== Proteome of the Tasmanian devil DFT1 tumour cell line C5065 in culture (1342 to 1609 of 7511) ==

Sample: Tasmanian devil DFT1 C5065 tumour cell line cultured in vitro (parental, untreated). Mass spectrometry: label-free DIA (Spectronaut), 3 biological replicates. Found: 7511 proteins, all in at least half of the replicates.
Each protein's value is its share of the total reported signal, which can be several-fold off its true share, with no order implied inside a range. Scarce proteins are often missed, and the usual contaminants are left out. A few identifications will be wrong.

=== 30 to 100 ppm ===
symbol	description
A0A7N4PU66	LSM12 anticodon-binding domain-containing protein
A0A7N4V822	CENP-V/GFA domain-containing protein
A2M	Alpha-2-macroglobulin
AAAS	Aladin WD repeat nucleoporin
ABHD11	AB hydrolase-1 domain-containing protein
ACAD10	Acyl-CoA dehydrogenase family member 10
ACADS	Acyl-CoA dehydrogenase short chain
ACO1	Aconitase 1
ACOX1	Acyl-coenzyme A oxidase
ACSL3	Acyl-CoA synthetase long chain family member 3
ACSL4	AMP-dependent synthetase/ligase domain-containing protein
ADD3	Adducin 3
AFAP1L2	Actin filament associated protein 1 like 2
AFG3L2	AFG3 like matrix AAA peptidase subunit 2
AGPS	Alkylglycerone-phosphate synthase
AIMP2	Aminoacyl tRNA synthase complex-interacting multifunctional protein 2
AKAP1	A-kinase anchoring protein 1
ALG12	Mannosyltransferase
ANXA7	Annexin
AP3B1	AP-3 complex subunit beta
APPL2	Adaptor protein, phosphotyrosine interacting with PH domain and leucine zipper 2
APRT	Adenine phosphoribosyltransferase
ARID2	AT-rich interaction domain 2
ARPC5L	Actin-related protein 2/3 complex subunit 5
ARPIN	Arpin
ARPP19	cAMP regulated phosphoprotein 19
ASPH	Aspartate beta-hydroxylase
ATG3	Ubiquitin-like-conjugating enzyme ATG3
ATP6V1C1	V-type proton ATPase subunit C
BAG2	BAG cochaperone 2
CADM1	Cell adhesion molecule 1
CBX5	Chromobox 5
CCAR1	Cell division cycle and apoptosis regulator 1
CDKN2AIP	CDKN2A interacting protein
CFAP20	Cilia and flagella associated protein 20
CHCHD4	CHCH domain-containing protein
CHMP2A	Charged multivesicular body protein 2A
CLCC1	Chloride channel CLIC-like protein 1
CLINT1	Clathrin interactor 1
CMAS	N-acylneuraminate cytidylyltransferase
COL18A1	Collagen type XVIII alpha 1 chain
COPS2	COP9 signalosome subunit 2
COPS7A	COP9 signalosome subunit 7A
COX15	Cytochrome c oxidase assembly homolog COX15
COX5A	Cytochrome c oxidase subunit 5A, mitochondrial
CPD	Carboxypeptidase D
CPSF7	Cleavage and polyadenylation specific factor 7
CRKL	CRK like proto-oncogene, adaptor protein
CTH	Cystathionine gamma-lyase
CTNND1	Catenin delta 1
CYBC1	Essential for reactive oxygen species protein
CYFIP1	Cytoplasmic FMR1-interacting protein
DAP3	Small ribosomal subunit protein mS29
DCTN4	Dynactin subunit 4
DDX21	RNA helicase
DDX24	ATP-dependent RNA helicase
DDX27	RNA helicase
DDX46	ATP-dependent RNA helicase
DHTKD1	Dehydrogenase E1 and transketolase domain containing 1
DHX30	RNA helicase
DHX8	RNA helicase
DNAJB1	DnaJ heat shock protein family (Hsp40) member B1
DNAJC10	DnaJ homolog subfamily C member 10
DNPEP	Aspartyl aminopeptidase
DYNC1I2	Dynein cytoplasmic 1 intermediate chain 2
DYNC1LI1	Dynein light intermediate chain
DYNLL1	Dynein light chain
DYNLL2	Dynein light chain
EIF4G3	Eukaryotic translation initiation factor 4 gamma 3
ELOVL1	Elongation of very long chain fatty acids protein 1
ELP1	Elongator complex protein 1
EMC2	ER membrane protein complex subunit 2
EMC3	ER membrane protein complex subunit 3
EML4	EMAP like 4
EPB41L3	Erythrocyte membrane protein band 4.1 like 3
ERAP1	Endoplasmic reticulum aminopeptidase 1
ERMP1	Endoplasmic reticulum metallopeptidase 1
FABP3	Cytosolic fatty-acid binding proteins domain-containing protein
FAM114A1	Family with sequence similarity 114 member A1
FAM162A	Family with sequence similarity 162 member A
FAR1	Fatty acyl-CoA reductase
FMNL2	Formin like 2
G3VA09	Histone H2B
G3VB27	Spliceosome-associated protein CWC15 homolog
G6PD	Glucose-6-phosphate 1-dehydrogenase
GBA1	Glucosylceramidase
GLG1	Golgi apparatus protein 1
GOLGB1	Golgin B1
GORASP1	PDZ GRASP-type domain-containing protein
GPC4	Glypican 4
GPX1	Glutathione peroxidase
GRHPR	Glyoxylate and hydroxypyruvate reductase
GRSF1	G-rich RNA sequence binding factor 1
GSK3B	[tau protein] kinase
HAUS5	HAUS augmin like complex subunit 5
HDAC2	Histone deacetylase 2
HDAC5	Histone deacetylase
HDAC6	UBP-type domain-containing protein
HSD17B11	Hydroxysteroid 17-beta dehydrogenase 11
HSPB6	Heat shock protein family B (small) member 6
HUWE1	HECT-type E3 ubiquitin transferase
ISCA2	Iron-sulfur cluster assembly 2
KCTD15	Potassium channel tetramerization domain containing 15
KIF2A	Kinesin-like protein
LARP1	La ribonucleoprotein 1, translational regulator
LEMD3	LEM domain containing 3
LIPA	AB hydrolase-1 domain-containing protein
LOC100919897	LAS1 like ribosome biogenesis factor
LOC100920855	SUI1 domain-containing protein
LOC100921663	selenide, water dikinase
LOC100921760	Globin family profile domain-containing protein
LOC100922058	Solute carrier family 25 member 10
LOC100930478	hexokinase
LOC100930529	Serine and arginine rich splicing factor 7
LOC100932783	NADP-dependent oxidoreductase domain-containing protein
LRRFIP2	LRR binding FLII interacting protein 2
LSM6	LSM6 homolog, U6 small nuclear RNA and mRNA degradation associated
LYRM1	LYR motif containing 1
LZIC	Leucine zipper and CTNNBIP1 domain containing
MAN2B2	Alpha-mannosidase
MAP7D3	MAP7 domain containing 3
MAPK3	Mitogen-activated protein kinase
MAPRE3	Microtubule associated protein RP/EB family member 3
MCCC1	Methylcrotonyl-CoA carboxylase subunit 1
MON2	Protein MON2 homolog
MRPS2	Mitochondrial ribosomal protein S2
MRPS31	Small ribosomal subunit protein mS31
MRTO4	Ribosome assembly factor mrt4
MSH6	DNA mismatch repair protein
MSMO1	Methylsterol monooxygenase 1
MTDH	Metadherin
MTX1	Metaxin
MVD	Diphosphomevalonate decarboxylase
NAMPT	Nicotinamide phosphoribosyltransferase
NAT10	RNA cytidine acetyltransferase
NCLN	BOS complex subunit NCLN
NDUFS2	NADH dehydrogenase [ubiquinone] iron-sulfur protein 2, mitochondrial
NDUFS7	NADH dehydrogenase [ubiquinone] iron-sulfur protein 7, mitochondrial
NDUFV1	NADH dehydrogenase [ubiquinone] flavoprotein 1, mitochondrial
NFU1	NFU1 iron-sulfur cluster scaffold homolog, mitochondrial
NMT1	Glycylpeptide N-tetradecanoyltransferase
NOP14	NOP14 nucleolar protein
NOP56	Nop domain-containing protein
NRDC	Nardilysin convertase
NT5C2	5'-nucleotidase, cytosolic II
NUP153	Nucleoporin 153
NUP210	BIG2 domain-containing protein
NUP35	Nucleoporin NUP53
NUP98	Nuclear pore complex protein Nup98-Nup96
NXF1	Nuclear RNA export factor 1
OGFOD1	Prolyl 3-hydroxylase OGFOD1
OSBP	Oxysterol-binding protein
PACSIN2	Protein kinase C and casein kinase substrate in neurons 2
PCNP	PEST proteolytic signal-containing nuclear protein
PDK2	Protein-serine/threonine kinase
PDP1	Pyruvate dehydrogenase phosphatase catalytic subunit 1
PDPR	Pyruvate dehydrogenase phosphatase regulatory subunit
PDXDC1	Pyridoxal dependent decarboxylase domain containing 1
PEF1	EF-hand domain-containing protein
PEX5	Peroxisomal targeting signal 1 receptor
PGAM5	PGAM family member 5, mitochondrial serine/threonine protein phosphatase
PGM3	Phosphoacetylglucosamine mutase
PHF2	PHD finger protein 2
PIGS	Phosphatidylinositol glycan anchor biosynthesis class S
PIGT	Phosphatidylinositol glycan anchor biosynthesis class T
PITRM1	Pitrilysin metalloproteinase 1
PLLP	Plasmolipin
PLPBP	Pyridoxal phosphate homeostasis protein
PLS3	Plastin 3
POLDIP2	DNA polymerase delta interacting protein 2
POLR2B	DNA-directed RNA polymerase subunit beta
POLR2C	RNA polymerase II subunit C
PPFIBP1	SAM domain-containing protein
PPP2CA	Serine/threonine-protein phosphatase
PPP2R2A	Serine/threonine-protein phosphatase 2A 55 kDa regulatory subunit B
PPT1	Palmitoyl-protein thioesterase 1
PRELP	Proline and arginine rich end leucine rich repeat protein
PRPF40A	Pre-mRNA processing factor 40 homolog A
PRPSAP1	Phosphoribosyl pyrophosphate synthetase associated protein 1
PTK2	non-specific protein-tyrosine kinase
PTPN1	Tyrosine-protein phosphatase non-receptor type
PTRH2	aminoacyl-tRNA hydrolase
RAB9B	RAB9B, member RAS oncogene family
RANBP2	RAN binding protein 2
RANGAP1	Ran GTPase activating protein 1
RBM12	RNA binding motif protein 12
RBP1	Retinol binding protein 1
RER1	Protein RER1
REXO2	RNA exonuclease 2
RHEB	Ras homolog, mTORC1 binding
ROCK1	Rho-associated protein kinase
RPA3	Replication protein A3
RPS27A	Ubiquitin-ribosomal protein eS31 fusion protein
RRP1	Ribosomal RNA processing 1B
SCD	Fatty acid desaturase domain-containing protein
SCFD1	Sec1 family domain containing 1
SCP2	Sterol carrier protein 2
SDHC	Succinate dehydrogenase cytochrome b560 subunit, mitochondrial
SEC11C	Signal peptidase complex catalytic subunit SEC11
SEC13	SEC13 homolog, nuclear pore and COPII coat complex component
SEC23B	Protein transport protein SEC23
SEC62	Translocation protein SEC62
SEPTIN10	Septin
SGTB	Small glutamine rich tetratricopeptide repeat co-chaperone beta
SIN3B	SIN3 transcription regulator family member B
SLC25A29	Solute carrier family 25 member 29
SLC2A1	Solute carrier family 2, facilitated glucose transporter member 1
SLC30A9	Proton-coupled zinc antiporter SLC30A9, mitochondrial
SLC35F6	Solute carrier family 35 member F6
SLTM	SAFB like transcription modulator
SMAD2	Mothers against decapentaplegic homolog
SMARCA4	SWI/SNF related, matrix associated, actin dependent regulator of chromatin, subfamily a, member 4
SMC3	Structural maintenance of chromosomes protein
SNW1	SNW domain-containing protein 1
SNX5	Sorting nexin
SPAG9	Sperm associated antigen 9
SRP14	Signal recognition particle 14 kDa protein
SRP54	Signal recognition particle 54 kDa protein
SRP68	Signal recognition particle subunit SRP68
SRP72	Signal recognition particle subunit SRP72
STARD13	StAR related lipid transfer domain containing 13
STMN2	Stathmin 2
SUN1	Sad1 and UNC84 domain containing 1
SURF1	SURF1-like protein
SYNE2	Spectrin repeat containing nuclear envelope protein 2
TFAM	HMG box domain-containing protein
THEM6	Thioesterase superfamily member 6
THOC2	THO complex subunit 2
THY1	Thy-1 cell surface antigen
THYN1	Thymocyte nuclear protein 1
TIMM8A	Mitochondrial import inner membrane translocase subunit
TJP1	Tight junction protein 1
TJP2	Tight junction protein ZO-2
TLN2	Talin 2
TM9SF4	Transmembrane 9 superfamily member
TMBIM6	Bax inhibitor 1
TMEM9B	TMEM9 domain family member B
TMX4	Thioredoxin domain-containing protein
TNKS1BP1	Tankyrase 1-binding protein C-terminal domain-containing protein
TOR1AIP1	Torsin 1A interacting protein 1
TRMT1	tRNA methyltransferase 1
TRMT112	Multifunctional methyltransferase subunit TRM112-like protein
TRNT1	tRNA nucleotidyl transferase 1
TSPAN15	Tetraspanin 15
TTLL12	Tubulin tyrosine ligase like 12
TUBG1	Tubulin gamma chain
TUSC3	Tumor suppressor candidate 3
TUT4	RNA uridylyltransferase
U2SURP	U2 snRNP associated SURP domain containing
UBA5	Ubiquitin-like modifier-activating enzyme 5
UBFD1	Ubiquitin-like domain-containing protein
UBTF	Upstream binding transcription factor
UFC1	Ubiquitin-fold modifier-conjugating enzyme 1
UNK	Unk zinc finger
URB1	URB1 ribosome biogenesis homolog
UTRN	Utrophin
VPS25	Vacuolar protein-sorting-associated protein 25
VRK1	VRK serine/threonine kinase 1
WBP11	WW domain binding protein 11
WDR43	WD repeat domain 43
XPOT	Exportin-T
XRN2	5'-3' exoribonuclease
YARS2	Tyrosine--tRNA ligase
YBX3	CSD domain-containing protein
YKT6	YKT6 v-SNARE homolog
ZC3H15	Zinc finger CCCH domain-containing protein 15
ZNF207	Zinc finger protein 207
ZYX	Zyxin